Title: Alkyne-palmitate (alk-16) metabolic labelling of S-acylated proteins in human HEK293T cells

HEK293T cells were fed overnight with 15-hexadecynoic acid (alk-16), a palmitic acid analogue with an alkyne handle that cells attach to proteins in place of natural palmitate. Labelled proteins were joined to biotin by click chemistry, captured on avidin beads and released with hydroxylamine, which cuts cysteine thioesters. Cells given only the DMSO vehicle went through the same steps to reveal background binding.

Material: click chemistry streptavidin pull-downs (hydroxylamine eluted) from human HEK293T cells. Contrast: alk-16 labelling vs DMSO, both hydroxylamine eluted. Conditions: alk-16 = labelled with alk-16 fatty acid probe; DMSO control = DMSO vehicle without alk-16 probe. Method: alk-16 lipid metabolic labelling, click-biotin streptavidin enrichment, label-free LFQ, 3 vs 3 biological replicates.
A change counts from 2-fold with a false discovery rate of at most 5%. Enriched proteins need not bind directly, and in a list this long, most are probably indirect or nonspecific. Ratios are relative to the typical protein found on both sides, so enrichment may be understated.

Of 608 proteins tested, 208 were enriched.

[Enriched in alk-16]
{"gene": "SLC1A5", "fold change": "50x", "replicates agreeing": "3/3"}
{"gene": "CKAP4", "fold change": "46x", "replicates agreeing": "3/3"}
{"gene": "TMX1", "fold change": "45x", "replicates agreeing": "3/3"}
{"gene": "TFRC/TFR2", "fold change": "31x", "replicates agreeing": "3/3"}
{"gene": "CANX", "fold change": "26x", "replicates agreeing": "3/3"}
{"gene": "CYB5B", "fold change": "25x", "replicates agreeing": "3/3"}
{"gene": "HADHB", "fold change": "14x", "replicates agreeing": "3/3"}
{"gene": "GNAS", "fold change": "12x", "replicates agreeing": "3/3"}
{"gene": "GSTO1", "fold change": "11x", "replicates agreeing": "3/3"}
{"gene": "ANXA5", "fold change": "5.4x", "replicates agreeing": "3/3"}
{"gene": "ACTB/POTEE/POTEKP", "fold change": "4.2x", "replicates agreeing": "3/3"}
{"gene": "EIF4H", "fold change": "4x", "replicates agreeing": "3/3"}
{"gene": "APRT", "fold change": "3.8x", "replicates agreeing": "3/3"}
{"gene": "CFL1", "fold change": "3.6x", "replicates agreeing": "3/3"}
{"gene": "MAP4", "fold change": "3.6x", "replicates agreeing": "3/3"}
{"gene": "ECI1", "fold change": "3.6x", "replicates agreeing": "3/3"}
{"gene": "VDAC2", "fold change": "3x", "replicates agreeing": "3/3"}
{"gene": "PRMT5", "fold change": "2.9x", "replicates agreeing": "3/3"}
{"gene": "NUDC", "fold change": "2.9x", "replicates agreeing": "3/3"}
{"gene": "RPS28", "fold change": "2.8x", "replicates agreeing": "3/3"}
{"gene": "RPS12", "fold change": "2.7x", "replicates agreeing": "3/3"}
{"gene": "G3BP1", "fold change": "2.6x", "replicates agreeing": "3/3"}
{"gene": "YWHAE", "fold change": "2.5x", "replicates agreeing": "3/3"}
{"gene": "PSMA7/PSMA8", "fold change": "2.5x", "replicates agreeing": "3/3"}
{"gene": "DENR", "fold change": "2.4x", "replicates agreeing": "3/3"}
{"gene": "SLC25A6", "fold change": "2.4x", "replicates agreeing": "3/3"}
{"gene": "ATP5PO", "fold change": "2.4x", "replicates agreeing": "3/3"}
{"gene": "RPS3A", "fold change": "2.3x", "replicates agreeing": "3/3"}
{"gene": "SLC25A5/SLC25A31", "fold change": "2.3x", "replicates agreeing": "3/3"}
{"gene": "PSMA2", "fold change": "2.3x", "replicates agreeing": "3/3"}
{"gene": "PGK1/PGK2", "fold change": "2.2x", "replicates agreeing": "3/3"}
{"gene": "RPS5", "fold change": "2.2x", "replicates agreeing": "3/3"}
{"gene": "PEBP1", "fold change": "2.2x", "replicates agreeing": "3/3"}
{"gene": "ECHS1", "fold change": "2.2x", "replicates agreeing": "3/3"}
{"gene": "RPL23", "fold change": "2.2x", "replicates agreeing": "3/3"}
{"gene": "CAPZA1", "fold change": "2.2x", "replicates agreeing": "3/3"}
{"gene": "RAB7A", "fold change": "2.1x", "replicates agreeing": "3/3"}
{"gene": "HNRNPC/HNRNPCL4/HNRNPCL1/…", "fold change": "2.1x", "replicates agreeing": "3/3"}
{"gene": "PHB1", "fold change": "2.1x", "replicates agreeing": "3/3"}
{"gene": "SNRPD2", "fold change": "2.1x", "replicates agreeing": "3/3"}
{"gene": "MYL6/MYL6B", "fold change": "2x", "replicates agreeing": "3/3"}
{"gene": "SERBP1", "fold change": "2x", "replicates agreeing": "3/3"}
{"gene": "RPS25", "fold change": "2x", "replicates agreeing": "3/3"}

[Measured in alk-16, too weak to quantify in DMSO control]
{"symbol": "VAMP3/VAMP2", "replicates detected": "3/3"}
{"symbol": "CD81", "replicates detected": "3/3"}
{"symbol": "STOM", "replicates detected": "3/3"}
{"symbol": "TMEM50A", "replicates detected": "3/3"}
{"symbol": "SCAMP2", "replicates detected": "3/3"}
{"symbol": "SNAP23", "replicates detected": "3/3"}
{"symbol": "TRAPPC3", "replicates detected": "3/3"}
{"symbol": "LAMTOR1", "replicates detected": "3/3"}
{"symbol": "SCAMP3", "replicates detected": "3/3"}
{"symbol": "SCAMP1", "replicates detected": "3/3"}
{"symbol": "TSPAN3", "replicates detected": "3/3"}
{"symbol": "RAP2B", "replicates detected": "3/3"}
{"symbol": "IFITM2/IFITM1/IFITM3", "replicates detected": "3/3"}
{"symbol": "H3C15/H3-4/H3-3A/…", "replicates detected": "3/3"}
{"symbol": "SPRYD7", "replicates detected": "3/3"}
{"symbol": "PLP2", "replicates detected": "3/3"}
{"symbol": "GNA11/GNA14", "replicates detected": "3/3"}
{"symbol": "NRAS", "replicates detected": "3/3"}
{"symbol": "MLEC", "replicates detected": "3/3"}
{"symbol": "SERINC1", "replicates detected": "3/3"}
{"symbol": "RRAS2", "replicates detected": "3/3"}
{"symbol": "SFT2D3", "replicates detected": "3/3"}
{"symbol": "EBAG9", "replicates detected": "3/3"}
{"symbol": "CXADR", "replicates detected": "3/3"}
{"symbol": "TMEM115", "replicates detected": "3/3"}
{"symbol": "DSG2", "replicates detected": "3/3"}
{"symbol": "VAMP7", "replicates detected": "3/3"}
{"symbol": "VAMP4", "replicates detected": "3/3"}
{"symbol": "PALM", "replicates detected": "3/3"}
{"symbol": "STX12", "replicates detected": "3/3"}
{"symbol": "GOLGA7", "replicates detected": "3/3"}
{"symbol": "CD151", "replicates detected": "3/3"}
{"symbol": "ARL15", "replicates detected": "3/3"}
{"symbol": "REEP5", "replicates detected": "3/3"}
{"symbol": "RAP2A", "replicates detected": "3/3"}
{"symbol": "PAG1", "replicates detected": "3/3"}
{"symbol": "SCARB2", "replicates detected": "3/3"}
{"symbol": "SFT2D2", "replicates detected": "3/3"}
{"symbol": "CD9", "replicates detected": "3/3"}
{"symbol": "HRAS", "replicates detected": "3/3"}
{"symbol": "TMEM179B", "replicates detected": "3/3"}
{"symbol": "NCAM1", "replicates detected": "3/3"}
{"symbol": "PLSCR1", "replicates detected": "3/3"}
{"symbol": "LSR", "replicates detected": "3/3"}
{"symbol": "MTDH", "replicates detected": "3/3"}
{"symbol": "PTGFRN", "replicates detected": "3/3"}
{"symbol": "GOLIM4", "replicates detected": "3/3"}
{"symbol": "STX7", "replicates detected": "3/3"}
{"symbol": "CYSTM1", "replicates detected": "3/3"}
{"symbol": "SVIP/CCDC194", "replicates detected": "3/3"}
{"symbol": "FLOT2", "replicates detected": "3/3"}
{"symbol": "ELOVL1", "replicates detected": "3/3"}
{"symbol": "ABHD17B", "replicates detected": "3/3"}
{"symbol": "HMCN1", "replicates detected": "3/3"}
{"symbol": "EZR", "replicates detected": "3/3"}
{"symbol": "FLOT1", "replicates detected": "3/3"}
{"symbol": "STX8", "replicates detected": "3/3"}
{"symbol": "PVR", "replicates detected": "3/3"}
{"symbol": "RAP2C", "replicates detected": "3/3"}
{"symbol": "TMX4", "replicates detected": "3/3"}
{"symbol": "ACAA2", "replicates detected": "3/3"}
{"symbol": "B4GAT1", "replicates detected": "3/3"}
{"symbol": "GNAI3", "replicates detected": "3/3"}
{"symbol": "GNA13/GNA12", "replicates detected": "3/3"}
{"symbol": "FKBP1A", "replicates detected": "3/3"}
{"symbol": "DAG1", "replicates detected": "3/3"}
{"symbol": "RGS19", "replicates detected": "3/3"}
{"symbol": "SCAMP4", "replicates detected": "3/3"}
{"symbol": "ATP5F1C", "replicates detected": "3/3"}
{"symbol": "HLA-B/HLA-E", "replicates detected": "3/3"}
{"symbol": "ERGIC3", "replicates detected": "3/3"}
{"symbol": "RTN4", "replicates detected": "3/3"}
{"symbol": "DNAJC5", "replicates detected": "3/3"}
{"symbol": "CD276", "replicates detected": "3/3"}
{"symbol": "PI4K2A", "replicates detected": "3/3"}
{"symbol": "GNAQ", "replicates detected": "3/3"}
{"symbol": "PTRH2", "replicates detected": "3/3"}
{"symbol": "MBLAC2", "replicates detected": "3/3"}
{"symbol": "TSPAN6", "replicates detected": "3/3"}
{"symbol": "SUSD5", "replicates detected": "3/3"}
{"symbol": "CD99", "replicates detected": "3/3"}
{"symbol": "RHBDD2", "replicates detected": "3/3"}
{"symbol": "SLC35B2", "replicates detected": "3/3"}
{"symbol": "JAM3", "replicates detected": "3/3"}
{"symbol": "ERGIC2", "replicates detected": "3/3"}
{"symbol": "ARL6IP6", "replicates detected": "3/3"}
{"symbol": "GNAI2/GNAT1/GNAT2/…", "replicates detected": "3/3"}
{"symbol": "STX10", "replicates detected": "3/3"}
{"symbol": "TMEM184C", "replicates detected": "3/3"}
{"symbol": "SERINC3", "replicates detected": "3/3"}
{"symbol": "MDFIC", "replicates detected": "3/3"}
{"symbol": "COPZ1", "replicates detected": "3/3"}
{"symbol": "RPL27A", "replicates detected": "3/3"}
{"symbol": "LAPTM4B", "replicates detected": "3/3"}
{"symbol": "CSNK1G3", "replicates detected": "3/3"}
{"symbol": "RP2", "replicates detected": "3/3"}
{"symbol": "PSEN1", "replicates detected": "3/3"}
{"symbol": "SCARB1", "replicates detected": "3/3"}
{"symbol": "STX6", "replicates detected": "3/3"}
{"symbol": "SORT1", "replicates detected": "3/3"}
{"symbol": "MCAM", "replicates detected": "3/3"}
{"symbol": "KIAA0319L", "replicates detected": "3/3"}
{"symbol": "CAV1/CAV3", "replicates detected": "3/3"}
{"symbol": "SMIM1", "replicates detected": "3/3"}
{"symbol": "SLC30A1", "replicates detected": "3/3"}
{"symbol": "RELL1", "replicates detected": "3/3"}
{"symbol": "CTDSP1", "replicates detected": "3/3"}
{"symbol": "UBE2V2", "replicates detected": "3/3"}
{"symbol": "GNAI1", "replicates detected": "3/3"}
{"symbol": "PRAF2", "replicates detected": "3/3"}
{"symbol": "YES1", "replicates detected": "3/3"}
{"symbol": "CCNY", "replicates detected": "3/3"}
{"symbol": "CMTM4", "replicates detected": "3/3"}
{"symbol": "RTN1", "replicates detected": "3/3"}
{"symbol": "ARL13B", "replicates detected": "3/3"}
{"symbol": "CMTM6", "replicates detected": "3/3"}
{"symbol": "AUP1", "replicates detected": "3/3"}
{"symbol": "SLC38A2", "replicates detected": "3/3"}
{"symbol": "RGS17", "replicates detected": "3/3"}
{"symbol": "RPS21", "replicates detected": "3/3"}
{"symbol": "IGSF8", "replicates detected": "3/3"}
{"symbol": "UBL3", "replicates detected": "3/3"}
{"symbol": "PRDX5", "replicates detected": "3/3"}
{"symbol": "CD63", "replicates detected": "3/3"}
{"symbol": "BCAM", "replicates detected": "3/3"}
{"symbol": "SEC61B", "replicates detected": "3/3"}
{"symbol": "CDIP1", "replicates detected": "3/3"}
{"symbol": "RPL21", "replicates detected": "3/3"}
{"symbol": "ITM2C", "replicates detected": "3/3"}
{"symbol": "FARSA", "replicates detected": "3/3"}
{"symbol": "YKT6", "replicates detected": "3/3"}
{"symbol": "MAP6D1", "replicates detected": "3/3"}
{"symbol": "ABHD17A", "replicates detected": "3/3"}
{"symbol": "PABPN1", "replicates detected": "3/3"}
{"symbol": "ITM2B", "replicates detected": "3/3"}
{"symbol": "RALY", "replicates detected": "3/3"}
{"symbol": "KIAA2013", "replicates detected": "3/3"}
{"symbol": "ADAM10", "replicates detected": "3/3"}
{"symbol": "FKBP3", "replicates detected": "3/3"}
{"symbol": "DAGLB", "replicates detected": "3/3"}
{"symbol": "PACSIN3", "replicates detected": "3/3"}
{"symbol": "ERP29", "replicates detected": "3/3"}
{"symbol": "YWHAQ", "replicates detected": "3/3"}
{"symbol": "TMT1B", "replicates detected": "3/3"}
{"symbol": "VANGL1", "replicates detected": "3/3"}
{"symbol": "LYN", "replicates detected": "3/3"}
{"symbol": "BET1", "replicates detected": "3/3"}
{"symbol": "ZDHHC13", "replicates detected": "3/3"}
{"symbol": "NAT14", "replicates detected": "3/3"}
{"symbol": "SLC7A2", "replicates detected": "3/3"}
{"symbol": "FAM219B", "replicates detected": "3/3"}
{"symbol": "MTCH2", "replicates detected": "3/3"}
{"symbol": "CYB5D2", "replicates detected": "3/3"}
{"symbol": "FKRP", "replicates detected": "3/3"}
{"symbol": "TMX3", "replicates detected": "3/3"}
{"symbol": "AK1/AK5", "replicates detected": "3/3"}
{"symbol": "SLC7A1", "replicates detected": "3/3"}
{"symbol": "UBTD1", "replicates detected": "3/3"}
{"symbol": "TMEM192", "replicates detected": "3/3"}
{"symbol": "PSME1", "replicates detected": "3/3"}
{"symbol": "TMED1", "replicates detected": "3/3"}
{"symbol": "SCRIB", "replicates detected": "3/3"}
{"symbol": "RALB", "replicates detected": "3/3"}
{"symbol": "P2RX4", "replicates detected": "3/3"}
{"symbol": "PGLS", "replicates detected": "3/3"}

Proteins enriched by the probe include classic palmitoylated proteins such as calnexin, transferrin receptor, CKAP4, TMX1, SLC1A5, GNAS, SNAP23, CD81, IFITM proteins, LAMTOR1 and SCAMP family members, some of them detected only in probe-labelled cells. Smaller enrichments of abundant cytosolic and ribosomal proteins, such as actin, cofilin and ribosomal proteins of the small subunit, may partly reflect nonspecific carry-over rather than genuine acylation.